## H4c2 – Histone H4 in Rattus norvegicus

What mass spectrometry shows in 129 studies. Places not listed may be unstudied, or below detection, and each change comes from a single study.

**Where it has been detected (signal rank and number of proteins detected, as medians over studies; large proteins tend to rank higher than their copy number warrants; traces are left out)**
• kidney tubules: #1 of 5900 (1 study)
• Sertoli cells: #1 of 4400 (1 study)
• thymus: #1 of 3800 (1 study)
• INS-1 832/13 cells: #1 of 3200 (1 study)
• glomerulus: #2 of 6200 (1 study)
• heart primordium: #3 of 7200 (1 study)
• primitive heart tube: #5 of 7100 (1 study)
• atrial cardiomyocytes: #4 of 4400 (1 study)
• spermatocytes: #4 of 4300 (1 study)
• spleen: #4 of 2600 (1 study)
• cerebral cortex: #5 of 3900 (1 study)
• submandibular gland: #6 of 4700 (1 study)
• spermatids: #6 of 4200 (1 study)
• testis: #6 of 3000 (4 studies, 2 to 7)
• ovary: #5 of 2400 (1 study)
• lung: #8 of 5100 (3 studies, 1 to 81)
• kidney: #8 of 4000 (6 studies, 4 to 30)
• INS-1 cells: #19 of 5000 (1 study)
• biotube graft: #12 of 1600 (1 study)
• astrocytes: #16 of 2200 (2 studies, 6 to 27)
• oligodendrocyte precursor cells: #21 of 3400 (1 study)
• bone marrow mesenchymal stromal cells: #33 of 7300 (1 study)
• colon: #18 of 1800 (1 study)
• NR8383 cells: #26 of 3700 (2 studies, 8 to 44)
• cortical neurons: #28 of 3300 (2 studies, 8 to 49)
• brain: #30 of 3200 (7 studies, 9 to 110)
• ependymal cells: #18 of 1100 (1 study)
• C6 cells: #20 of 1100 (2 studies, 16 to 23)
• liver: #38 of 3300 (13 studies, middle half 19 to 80)
• prostate: #45 of 3900 (1 study)
• neurointermediate lobe of pituitary: #62 of 7400 (2 studies, 50 to 75)
• heart ventricle: #34 of 2100 (1 study)
• cultured neuronal cells: #71 of 6300 (1 study)
• medial amygdala: #62 of 4500 (1 study)
• medial prefrontal cortex: #65 of 4500 (1 study)
• cochlea: #44 of 2000 (1 study)
• skeletal muscle: #50 of 2600 (2 studies, 33 to 67)
• spinal cord: #76 of 5500 (4 studies, 28 to 3200)
• blood: #44 of 1400 (1 study)
• muscle: #50 of 1400 (1 study)
• tendon: #21 of 220 (1 study)
• heart left ventricle: #86 of 3300 (5 studies, 21 to 200)
• heart: #81 of 2100 (13 studies, middle half 41 to 170)
• periodontal ligament: #26 of 190 (1 study)
• nucleus accumbens: #140 of 5900 (2 studies, 16 to 270)
• hippocampus: #120 of 3800 (10 studies, middle half 51 to 190)
• neocortex: #120 of 3300 (1 study)
• PC12 cells: #130 of 3600 (3 studies, 23 to 420)
• trigeminal ganglion: #190 of 4800 (1 study)
• cerebellum molecular layer: #210 of 5100 (1 study)
• gastrocnemius muscle: #60 of 400 (1 study)
• saliva: #59 of 360 (1 study)
• tibialis anterior muscle: #80 of 640 (1 study)
• NR8383 macrophages: #120 of 1300 (1 study)
• liver microtissues: #100 of 880 (1 study)
• cardiomyocyte-neuron co-culture: #210 of 2500 (1 study)
• right ventricle: #170 of 1000 (1 study)
• plantaris muscle: #180 of 1100 (1 study)
• cerebellar white matter: #400 of 4900 (1 study)
• RCS cells: #380 of 3400 (1 study)
• lateral septum: #410 of 3800 (1 study)
• visual cortex: #340 of 1900 (1 study)
• bronchoalveolar lavage fluid: #190 of 470 (1 study)
• INS-1E cells: #700 of 6300 (2 studies, 640 to 760)
• cardiomyocytes: #520 of 3000 (3 studies, 26 to 1400)
• urine: #430 of 1900 (1 study)
• spinal dorsal horn: #460 of 1700 (1 study)
• primary hepatocytes: #790 of 2200 (1 study)
• frontal cortex: #1600 of 5800 (2 studies, 74 to 3100)

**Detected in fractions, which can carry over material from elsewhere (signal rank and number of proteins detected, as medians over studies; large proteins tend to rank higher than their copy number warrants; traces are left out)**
• BxPC-3 cells, extracellular vesicles (Homo sapiens with Rattus norvegicus): #2 of 960 (1 study)
• forebrain, nucleus: #2 of 850 (1 study)
• spermatids, manchette: #6 of 1700 (1 study)
• spleen, extracellular matrix extract: #6 of 480 (1 study)
• liver, microsomes: #38 of 5400 (1 study)
• L6 myoblasts, membranes: #42 of 6200 (1 study)
• PC12 cells, culture medium: #24 of 1600 (2 studies, 18 to 30)
• C6 cells, extracellular vesicles: #9 of 140 (1 study)
• neonatal ventricular myocytes, culture medium: #21 of 620 (1 study)
• NCI-H358 cells in decellularized lung scaffold, extracellular matrix extract (Homo sapiens with Rattus norvegicus): #59 of 3000 (1 study)
• cultured neuronal cells, culture medium: #67 of 2900 (1 study)
• C6 cells, culture medium: #46 of 630 (1 study)
• primary hepatocytes, culture medium: #54 of 720 (1 study)
• NR8383 macrophages, culture medium: #53 of 540 (1 study)
• cultured neurons, membranes: #120 of 2300 (1 study)
• adrenal cortex, extracellular matrix: #32 of 170 (1 study)
• precision-cut lung slices, culture medium: #40 of 220 (1 study)
• NR8383 cells, culture medium: #63 of 450 (1 study)
• INS-1E cells, nucleus: #370 of 9300 (1 study)
• hippocampus, synaptoneurosomes: #250 of 3800 (1 study)
• right ventricle, mitochondria: #260 of 2500 (1 study)
• kidney, mitochondria: #210 of 810 (1 study)
• frontal cortex, synaptosomes: #900 of 6700 (1 study)
• striatum, membranes: #560 of 2400 (1 study)
• INS-1E cells, membranes: #1100 of 9300 (1 study)
• INS-1E cells, cytoplasm: #1000 of 6800 (1 study)

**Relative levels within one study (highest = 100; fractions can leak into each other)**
• spleen 100, lung 79, kidney 44, testis 35, down to brain 24
• lung 100, testis 63, kidney 56, skeletal muscle 50
• angiotumoroids 100, microvascular fragment spheroids 75, tumor cell spheroids 34
• fractions of INS-1E cells: nucleus 100, cytoplasm 25, whole 25, membranes 16

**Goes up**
• angiotumoroids of primary rat breast tumor cells co-cultured with adipose-derived microvascular fragments in low-attachment culture vs spheroids of primary rat breast tumor cells grown in low-attachment culture; angiotumoroid (tumor cells plus microvascular fragments) vs tumor cell spheroid: 2.9x (n=4)
• right cerebral cortex of adult rats; MCAO with 7 days reperfusion vs sham: 2.1x (n=4)
• primary cells from DMBA-induced mammary tumours of female Wistar rats, expanded in culture; 3D spheroid culture vs 2D monolayer culture: 5.6x (n=5)

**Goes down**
• serum-free culture medium of rat C6 glioma cells; 100 µM proprotein convertase inhibitor vs DMSO: 5.5x (n=3)
• membrane-enriched fraction of rat L6 myoblast cell line differentiated into myotubes; 1 day of differentiation vs undifferentiated myoblasts: 1.5x (n=3)
• membrane-enriched fraction of rat L6 myoblast cell line differentiated into myotubes; 3 days of differentiation vs undifferentiated myoblasts: 2x (n=3)
• membrane-enriched fraction of rat L6 myoblast cell line differentiated into myotubes; 7-day myotubes vs undifferentiated myoblasts: 1.8x (n=3)
• liver of male Sprague-Dawley rats; pork protein diet vs casein diet: 3.3x (n=10)

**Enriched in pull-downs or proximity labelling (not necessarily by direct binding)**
• streptavidin pull-downs of pacSph-labelled sphingolipid-protein complexes from Sgpl1-knockout rat Ins1E cells; UV crosslinking vs no UV, after pacSph labelling: 3.2x (n=4, technical repeats)
• RFP-Trap pull-downs from neonatal rat ventricular myocytes; PDE3A1-mCherry pull-down vs mCherry alone: 5.5x (n=3)

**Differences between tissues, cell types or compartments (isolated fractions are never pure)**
• Rattus norvegicus; C6 glioma cells vs astrocytes: 1.6x higher (n=11)
• Rattus norvegicus; cardiac fibroblasts vs cardiomyocytes: 3.6x lower (n=3)
• femoral bone tissue of rats; defect callus with scaffold vs contralateral bone, non-diabetic rats, 21 days: 1.6x lower (n=4)
• Rattus norvegicus INS-1E cells; membrane fraction vs total lysate: 1.9x lower (n=3)
• Rattus norvegicus INS-1E cells; nucleus vs total lysate: 3.5x higher (n=3)
• Rattus norvegicus; kidney vs liver: 1.6x higher (n=3)
• Rattus norvegicus; lung vs kidney: 1.7x higher (n=4)
• Rattus norvegicus; testis vs liver, both fresh frozen: 2x higher (n=4)
• Rattus norvegicus; testis vs liver: 2.2x higher (n=3)